N6-Methyllysine

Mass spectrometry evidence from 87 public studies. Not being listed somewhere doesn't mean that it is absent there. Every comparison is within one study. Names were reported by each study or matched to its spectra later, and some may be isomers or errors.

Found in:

• blood plasma (Homo sapiens) | 14 studies
• blood plasma (Mus musculus) | 5 studies
• blood serum (Mus musculus) | 5 studies
• blood serum (Homo sapiens) | 4 studies
• gastrocnemius muscle (Mus musculus) | 4 studies
• liver (Mus musculus) | 4 studies
• cecal contents (Mus musculus) | 4 studies
• liver (Rattus norvegicus) | 3 studies
• skeletal muscle (Bos taurus) | 2 studies
• cerebrospinal fluid (Homo sapiens) | 2 studies
• urine (Homo sapiens) | 2 studies
• feces (Homo sapiens) | 2 studies
• macrophages (Mus musculus) | 2 studies
• kidney (Mus musculus) | 2 studies
• colon contents (Mus musculus) | 2 studies
• right ventricle (Rattus norvegicus) | 2 studies
• blood plasma (Rattus norvegicus) | 2 studies
• feces (microbial community with Homo sapiens) | 2 studies
• edible part (Allium cepa) | 1 study
• edible part (Allium sativum) | 1 study
• edible part (Beta vulgaris) | 1 study
• whole animal (Caenorhabditis elegans) | 1 study
• MDCK cells (Canis lupus familiaris) | 1 study
• edible part (Capsicum annuum) | 1 study
• edible part (Cicer arietinum) | 1 study
• embryo (Danio rerio) | 1 study
• head (Drosophila melanogaster) | 1 study
• cultured cells (Eggerthella lenta) | 1 study
• cultured cells (Fusobacterium nucleatum) | 1 study
• latex (Hevea brasiliensis) | 1 study
• liver (Homo sapiens) | 1 study
• blood serum (Homo sapiens with Plasmodium falciparum) | 1 study
• platelets (Homo sapiens) | 1 study
• fallopian tube epithelial cells (Homo sapiens) | 1 study
• ovarian cancer cells (Homo sapiens) | 1 study
• U2OS cells (Homo sapiens) | 1 study
• A549 cells (Homo sapiens) | 1 study
• T cells (Homo sapiens) | 1 study
• IMR-90 cells (Homo sapiens) | 1 study
• clear cell renal cell carcinoma (Homo sapiens) | 1 study
• kidney (Homo sapiens) | 1 study
• bone marrow (Mus musculus) | 1 study
• lung (Mus musculus) | 1 study
• blood plasma (Mus musculus with Plasmodium chabaudi) | 1 study
• macrophages (Mus musculus with Homo sapiens) | 1 study
• cecum (Mus musculus with Escherichia coli) | 1 study
• cecum (Mus musculus) | 1 study
• Fh1fl/fl cells (Mus musculus) | 1 study
• Fh1-/- cells (Mus musculus) | 1 study
• mesenchymal stem cells (Mus musculus) | 1 study
• spleen B cells (Mus musculus) | 1 study
• cecal contents (Mus musculus with Eggerthella lenta) | 1 study
• large intestine contents (Mus musculus) | 1 study
• large intestine contents (Mus musculus with Eggerthella lenta) | 1 study
• small intestine contents (Mus musculus) | 1 study
• small intestine contents (Mus musculus with Eggerthella lenta) | 1 study
• cultured kidney cells (Mus musculus) | 1 study
• heart (Mus musculus) | 1 study
• embryonic liver (Mus musculus) | 1 study
• embryonic cerebrospinal fluid (Mus musculus) | 1 study
• colon mucosa (Mus musculus) | 1 study
• stomach contents (Mus musculus) | 1 study
• proximal small intestine contents (Mus musculus) | 1 study
• mid small intestine contents (Mus musculus) | 1 study
• distal small intestine contents (Mus musculus) | 1 study
• brain (Mus musculus) | 1 study
• bronchoalveolar lavage fluid (Mus musculus) | 1 study
• Pfa1 cells (Mus musculus) | 1 study
• cerebral cortex (Mus musculus) | 1 study
• feces (Mus musculus) | 1 study
• CD4+ T cells (Mus musculus) | 1 study
• portal vein plasma (Mus musculus) | 1 study
• small cell lung cancer cells (Mus musculus) | 1 study
• edible part (Musa acuminata) | 1 study
• edible part (Ocimum basilicum) | 1 study
• skeletal muscle (Oryctolagus cuniculus) | 1 study
• rumen fluid (Ovis aries) | 1 study
• cultured cells (Porphyromonas gingivalis) | 1 study
• hippocampus (Rattus norvegicus) | 1 study
• cortex (Rattus norvegicus) | 1 study
• hypothalamus (Rattus norvegicus) | 1 study
• gastrocnemius muscle (Rattus norvegicus) | 1 study
• skeletal muscle (vastus lateralis) (Rattus norvegicus) | 1 study
• heart (Rattus norvegicus) | 1 study
• kidney (Rattus norvegicus) | 1 study
• adrenal gland (Rattus norvegicus) | 1 study
• colon (Rattus norvegicus) | 1 study
• spleen (Rattus norvegicus) | 1 study
• ovary (Rattus norvegicus) | 1 study
• lung (Rattus norvegicus) | 1 study
• small intestine (Rattus norvegicus) | 1 study
• brown adipose tissue (Rattus norvegicus) | 1 study
• white adipose tissue (Rattus norvegicus) | 1 study
• vena cava (Rattus norvegicus) | 1 study
• edible part (Solanum lycopersicum) | 1 study
• edible part (Solanum tuberosum) | 1 study
• cultured cells (Trypanosoma brucei brucei) | 1 study
• cultured cells (Veillonella parvula) | 1 study
• edible part (Zea mays) | 1 study

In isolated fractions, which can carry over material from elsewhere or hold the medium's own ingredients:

• egg, polar extract (Apis mellifera) | 1 study
• cultured cells, culture medium (Eggerthella lenta) | 1 study
• HT-29 cells, culture medium (Homo sapiens) | 1 study
• Caco-2 cells, culture medium (Homo sapiens) | 1 study
• mesenchymal stem cells, cytosol (Mus musculus) | 1 study
• mesenchymal stem cells, mitochondria (Mus musculus) | 1 study
• cultured cells, culture medium (Veillonella parvula) | 1 study

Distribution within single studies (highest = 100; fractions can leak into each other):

• Mus musculus: medulla 100, pons 83, cerebellum 70, midbrain 62, down to olfactory bulb 30

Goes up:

• bronchoalveolar lavage fluid of adult male C57BL/6 mice | bleomycin (1 week) vs saline | 1.5-fold (n=6)
• bronchoalveolar lavage fluid of adult male C57BL/6 mice | bleomycin (2 weeks) vs saline | 1.6-fold (n=6)
• anaerobic liquid cultures of Eggerthella lenta (cells and medium) | 48 h vs 6 h of growth in Mega-R medium | 1.8-fold (n=3)
• feces of infants and young children | age 2 months vs birth | 1.9-fold (n=40)
• feces of infants and young children | age 6 months vs birth | 2.5-fold (n=40)
• feces of infants and young children | age 24 months vs birth | 1.8-fold (n=40)
• gastrocnemius muscle of 4-month-old male C57BL/6J mice | Lewis lung carcinoma tumor-bearing vs control | 1.9-fold (n=4)
• liver of female rats | involution day 4 vs lactation day 10 | 4.4-fold (n=4)
• liver of female rats | involution day 6 vs lactation day 10 | 1.9-fold (n=5)
• lung of adult male C57BL/6 mice | ischemic acute kidney injury (24 h) vs sham surgery (24 h) | 2.3-fold (n=10)
• lung of adult male C57BL/6 mice | ischemic acute kidney injury (7 days) vs sham surgery (7 days) | 2.1-fold (n=6)

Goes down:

• in vitro differentiated CD4+ T cells from wild-type C57BL/6 mice | Th17 conditions vs no added cytokines, wild type | 1.8-fold (n=3)
• feces of adult male C57BL/6 mice | Altered Schaedler flora colonization vs germ-free | 1.8-fold (n=6)
• gastrocnemius muscle of male C57BL/6J mice | aged (28 months) vs young (8 weeks) | 1.8-fold (n=5)
• gastrocnemius muscle of 4-month-old male C57BL/6J mice | 48 h fasting vs control | 2.2-fold (n=4)

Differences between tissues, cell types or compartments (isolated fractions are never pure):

• Mus musculus | cerebellum vs cerebral cortex, both 16 weeks old | 1.7-fold higher (n=16)
• brain regions of 92-week-old wild-type C57BL/6N mice | cerebellum vs cerebral cortex | 1.8-fold higher (n=16)
• Mus musculus tissue homogenate supernatant | galea vs brain, day 3 post-infection | 2.6-fold lower (n=5)